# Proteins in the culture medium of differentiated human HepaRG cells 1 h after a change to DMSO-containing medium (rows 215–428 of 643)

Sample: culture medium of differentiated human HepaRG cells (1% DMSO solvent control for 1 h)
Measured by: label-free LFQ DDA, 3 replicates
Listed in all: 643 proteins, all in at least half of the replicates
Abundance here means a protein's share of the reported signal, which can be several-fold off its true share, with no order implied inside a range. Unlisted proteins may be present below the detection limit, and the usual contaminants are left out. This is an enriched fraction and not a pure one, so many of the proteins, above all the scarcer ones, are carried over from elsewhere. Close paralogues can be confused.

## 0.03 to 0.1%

| Symbol | Name |
| --- | --- |
| ABHD14B | Putative protein-lysine deacylase ABHD14B |
| ACSS2 | Acetyl-coenzyme A synthetase, cytoplasmic |
| ADI1 | Acireductone dioxygenase |
| ALDOC | Fructose-bisphosphate aldolase C |
| ANP32A | Acidic leucine-rich nuclear phosphoprotein 32 family member A |
| APOE | Apolipoprotein E |
| AZGP1 | Zinc-alpha-2-glycoprotein |
| C11orf54 | Ester hydrolase C11orf54 |
| C4B | Complement C4-B |
| CAVIN1 | Caveolae-associated protein 1 |
| CFB | Complement factor B |
| CLIC4 | Chloride intracellular channel protein 4 |
| CYB5A | Cytochrome b5 |
| DNPH1 | 5-hydroxymethyl-dUMP N-hydrolase |
| EEF1D | Elongation factor 1-delta |
| EIF1AX/EIF1AY | Eukaryotic translation initiation factor 1A, X-chromosomal |
| FKBP1A | Peptidyl-prolyl cis-trans isomerase FKBP1A |
| GCLC | Glutamate--cysteine ligase catalytic subunit |
| HDGF | Hepatoma-derived growth factor |
| HMGB1/HMGB1P1 | High mobility group protein B1 |
| MYL12A/MYL12B | Myosin regulatory light chain 12A |
| PA2G4 | Proliferation-associated protein 2G4 |
| PCBP1 | Poly(rC)-binding protein 1 |
| PDLIM1 | PDZ and LIM domain protein 1 |
| PRDX3 | Thioredoxin-dependent peroxide reductase, mitochondrial |
| PSMA3 | Proteasome subunit alpha type-3 |
| PSMA7/PSMA8 | Proteasome subunit alpha type-7 |
| PSMB1 | Proteasome subunit beta type-1 |
| PYGL | Glycogen phosphorylase, liver form |
| RPL14 | Large ribosomal subunit protein eL14 |
| RPL15 | Large ribosomal subunit protein eL15 |
| RPL21 | Large ribosomal subunit protein eL21 |
| RPL26/RPL26L1 | Large ribosomal subunit protein uL24 |
| RPL36 | Large ribosomal subunit protein eL36 |
| RPL4 | Large ribosomal subunit protein uL4 |
| RPL7 | Large ribosomal subunit protein uL30 |
| RPS13 | Small ribosomal subunit protein uS15 |
| RPS16 | Small ribosomal subunit protein uS9 |
| RPS19 | Small ribosomal subunit protein eS19 |
| RPS2 | Small ribosomal subunit protein uS5 |
| RPS20 | Small ribosomal subunit protein uS10 |
| RPS25 | Small ribosomal subunit protein eS25 |
| RPS3A | Small ribosomal subunit protein eS1 |
| RPS4X | Small ribosomal subunit protein eS4, X isoform |
| RPS6 | Small ribosomal subunit protein eS6 |
| S100A10 | Protein S100-A10 |
| SEPTIN7 | Septin-7 |
| SLC25A5/SLC25A6/SLC25A4/… | ADP/ATP translocase 2 |
| SND1 | Staphylococcal nuclease domain-containing protein 1 |
| SRSF2/SRSF8 | Serine/arginine-rich splicing factor 2 |
| SRSF3 | Serine/arginine-rich splicing factor 3 |
| XRCC5 | X-ray repair cross-complementing protein 5 |
| XRCC6 | X-ray repair cross-complementing protein 6 |

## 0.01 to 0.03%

| Symbol | Protein name |
| --- | --- |
| ACAT1 | Acetyl-CoA acetyltransferase, mitochondrial |
| ACAT2 | Acetyl-CoA acetyltransferase, cytosolic |
| ACLY | ATP-citrate synthase |
| ACO1 | Cytoplasmic aconitate hydratase |
| ACTN1 | Alpha-actinin-1 |
| ADH4 | All-trans-retinol dehydrogenase [NAD(+)] ADH4 |
| ADK | Adenosine kinase |
| AK2 | Adenylate kinase 2, mitochondrial |
| AKR7A2 | Aflatoxin B1 aldehyde reductase member 2 |
| ALAD | Delta-aminolevulinic acid dehydratase |
| ALDH7A1 | Alpha-aminoadipic semialdehyde dehydrogenase |
| ANXA1 | Annexin A1 |
| ANXA6 | Annexin A6 |
| APEH | Acylamino-acid-releasing enzyme |
| APEX1 | DNA repair nuclease/redox regulator APEX1 |
| APRT | Adenine phosphoribosyltransferase |
| ARF3/ARF1/ARF5 | ADP-ribosylation factor 3 |
| ATIC | Bifunctional purine biosynthesis protein ATIC |
| C1S | Complement C1s subcomponent |
| CA2 | Carbonic anhydrase 2 |
| CALR | Calreticulin |
| CAND1 | Cullin-associated NEDD8-dissociated protein 1 |
| CAP1 | Adenylyl cyclase-associated protein 1 |
| CAPN2 | Calpain-2 catalytic subunit |
| CAPZA2 | F-actin-capping protein subunit alpha-2 |
| CAPZB | F-actin-capping protein subunit beta |
| CAT | Catalase |
| CBX3 | Chromobox protein homolog 3 |
| CCT2 | T-complex protein 1 subunit beta |
| CCT3 | T-complex protein 1 subunit gamma |
| CCT4 | T-complex protein 1 subunit delta |
| CCT6A | T-complex protein 1 subunit zeta |
| CCT7 | T-complex protein 1 subunit eta |
| CCT8 | T-complex protein 1 subunit theta |
| CD59 | CD59 glycoprotein |
| CFL2 | Cofilin-2 |
| CLIC1 | Chloride intracellular channel protein 1 |
| CNN3 | Calponin-3 |
| COPA | Coatomer subunit alpha |
| COPB1 | Coatomer subunit beta |
| CS | Citrate synthase, mitochondrial |
| CSRP1 | Cysteine and glycine-rich protein 1 |
| CTSB | Cathepsin B |
| CYCS | Cytochrome c |
| DDAH1 | N(G),N(G)-dimethylarginine dimethylaminohydrolase 1 |
| DDX39B/DDX39A | Spliceosome RNA helicase DDX39B |
| DECR1 | 2,4-dienoyl-CoA reductase [(3E)-enoyl-CoA-producing], mitochondrial |
| DPP3 | Dipeptidyl peptidase 3 |
| ETFA | Electron transfer flavoprotein subunit alpha, mitochondrial |
| EZR | Ezrin |
| FKBP3 | Peptidyl-prolyl cis-trans isomerase FKBP3 |
| GAMT | Guanidinoacetate N-methyltransferase |
| GATM | Glycine amidinotransferase, mitochondrial |
| GCHFR | GTP cyclohydrolase 1 feedback regulatory protein |
| GPC1 | Glypican-1 |
| GPD1 | Glycerol-3-phosphate dehydrogenase [NAD(+)], cytoplasmic |
| GPT | Alanine aminotransferase 1 |
| H1-4/H1-2/H1-3/… | Histone H1.4 |
| H2AC18/H2AC11/H2AC14/… | Histone H2A type 2-A |
| HAGH | Hydroxyacylglutathione hydrolase, mitochondrial |
| HIBADH | 3-hydroxyisobutyrate dehydrogenase, mitochondrial |
| HNRNPA3 | Heterogeneous nuclear ribonucleoprotein A3 |
| HNRNPAB | Heterogeneous nuclear ribonucleoprotein A/B |
| HNRNPC/HNRNPCL1/HNRNPCL3/… | Heterogeneous nuclear ribonucleoproteins C1/C2 |
| HNRNPL | Heterogeneous nuclear ribonucleoprotein L |
| HSP90B1 | Endoplasmin |
| HSPA4 | Heat shock 70 kDa protein 4 |
| IDI1 | Isopentenyl-diphosphate Delta-isomerase 1 |
| IGFBP2 | Insulin-like growth factor-binding protein 2 |
| KHK | Ketohexokinase |
| KPNB1 | Importin subunit beta-1 |
| KTN1 | Kinectin |
| LANCL1 | Glutathione S-transferase LANCL1 |
| LAP3 | Cytosol aminopeptidase |
| LGALS3BP | Galectin-3-binding protein |
| LMNA | Prelamin-A/C |
| LTA4H | Leukotriene A-4 hydrolase |
| MAOA | Amine oxidase [flavin-containing] A |
| MTHFD1 | C-1-tetrahydrofolate synthase, cytoplasmic |
| NACA | Nascent polypeptide-associated complex subunit alpha, muscle-specific form |
| NARS1 | Asparagine--tRNA ligase, cytoplasmic |
| NME1 | Nucleoside diphosphate kinase A |
| NONO | Non-POU domain-containing octamer-binding protein |
| NPEPPS | Puromycin-sensitive aminopeptidase |
| NUDT5 | ADP-sugar pyrophosphatase |
| NUTF2 | Nuclear transport factor 2 |
| PABPC1/PABPC3 | Polyadenylate-binding protein 1 |
| PAICS | Bifunctional phosphoribosylaminoimidazole carboxylase/phosphoribosylaminoimidazole succinocarboxamide synthetase |
| PCBP2/PCBP3 | Poly(rC)-binding protein 2 |
| PDIA3 | Protein disulfide-isomerase A3 |
| PDLIM5 | PDZ and LIM domain protein 5 |
| PGLS | 6-phosphogluconolactonase |
| PGM2 | Phosphopentomutase |
| PHPT1 | 14 kDa phosphohistidine phosphatase |
| PPA1 | Inorganic pyrophosphatase |
| PPIB | Peptidyl-prolyl cis-trans isomerase B |
| PPL | Periplakin |
| PPP1CB | Serine/threonine-protein phosphatase PP1-beta catalytic subunit |
| PRKAR2A | cAMP-dependent protein kinase type II-alpha regulatory subunit |
| PROCR | Endothelial protein C receptor |
| PSMA2 | Proteasome subunit alpha type-2 |
| PSMA4 | Proteasome subunit alpha type-4 |
| PSMB4 | Proteasome subunit beta type-4 |
| PSMB5 | Proteasome subunit beta type-5 |
| PSMB6 | Proteasome subunit beta type-6 |
| PSMB8 | Proteasome subunit beta type-8 |
| PSMD2 | 26S proteasome non-ATPase regulatory subunit 2 |
| PTGES3 | Prostaglandin E synthase 3 |
| PTMA | Prothymosin alpha |
| QDPR | Dihydropteridine reductase |
| RAB11B/RAB11A | Ras-related protein Rab-11B |
| RAB1A/RAB1B/RAB1C | Ras-related protein Rab-1A |
| RAB7A | Ras-related protein Rab-7a |
| RAC1/RAC2/RAC3 | Ras-related C3 botulinum toxin substrate 1 |
| RAD23B | UV excision repair protein RAD23 homolog B |
| RARRES2 | Retinoic acid receptor responder protein 2 |
| RDX | Radixin |
| RHOA/RHOC | Transforming protein RhoA |
| RNH1 | Ribonuclease inhibitor |
| RNPEP | Aminopeptidase B |
| RPL10 | Large ribosomal subunit protein uL16 |
| RPL13A/RPL13AP3 | Large ribosomal subunit protein uL13 |
| RPL18A | Large ribosomal subunit protein eL20 |
| RPL19 | Large ribosomal subunit protein eL19 |
| RPL22 | Large ribosomal subunit protein eL22 |
| RPL28 | Large ribosomal subunit protein eL28 |
| RPL30 | Large ribosomal subunit protein eL30 |
| RPL35 | Large ribosomal subunit protein uL29 |
| RPL38 | Large ribosomal subunit protein eL38 |
| RPS10 | Small ribosomal subunit protein eS10 |
| RPS24 | Small ribosomal subunit protein eS24 |
| RPS28 | Small ribosomal subunit protein eS28 |
| RPS3 | Small ribosomal subunit protein uS3 |
| RPS5 | Small ribosomal subunit protein uS7 |
| RPS7 | Small ribosomal subunit protein eS7 |
| SEC23A | Protein transport protein Sec23A |
| SEPTIN2 | Septin-2 |
| SEPTIN9 | Septin-9 |
| SERPINA3 | Alpha-1-antichymotrypsin |
| SFPQ | Splicing factor, proline- and glutamine-rich |
| SKP1 | S-phase kinase-associated protein 1 |
| SOD2 | Superoxide dismutase [Mn], mitochondrial |
| SPR | Sepiapterin reductase |
| SPTAN1 | Spectrin alpha chain, non-erythrocytic 1 |
| SPTBN1 | Spectrin beta chain, non-erythrocytic 1 |
| SRI | Sorcin |
| SRP9 | Signal recognition particle 9 kDa protein |
| SRSF1 | Serine/arginine-rich splicing factor 1 |
| ST13/ST13P4/ST13P5 | Hsc70-interacting protein |
| STIP1 | Stress-induced-phosphoprotein 1 |
| SYNCRIP | Heterogeneous nuclear ribonucleoprotein Q |
| TCP1 | T-complex protein 1 subunit alpha |
| TGM2 | Protein-glutamine gamma-glutamyltransferase 2 |
| TKFC | Triokinase/FMN cyclase |
| TLN1 | Talin-1 |
| TST | Thiosulfate sulfurtransferase |
| TUBB2A | Tubulin beta-2A chain |
| TUBB8 | Tubulin beta-8 chain |
| UBE2N/UBE2NL | Ubiquitin-conjugating enzyme E2 N |
| UGT1A9/UGT1A6/UGT1A3/… | UDP-glucuronosyltransferase 1A9 |
| YWHAQ | 14-3-3 protein theta |